**Homo sapiens Interleukin-17C (IL17C)**

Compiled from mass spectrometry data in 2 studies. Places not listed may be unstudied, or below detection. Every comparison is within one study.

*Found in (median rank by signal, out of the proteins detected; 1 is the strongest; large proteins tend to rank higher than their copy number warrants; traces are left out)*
NCI-H660 cells  #4100 of 9500 (1 study)

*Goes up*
nsp15 H235A EndoU mutant vs wild-type SARS-CoV-2 (72 h) [human stem cell-derived lung alveolar type II epithelial cells]: 2.9× (n=3)
nsp15 K290A EndoU mutant vs wild-type SARS-CoV-2 (72 h) [human stem cell-derived lung alveolar type II epithelial cells]: 4.3× (n=3)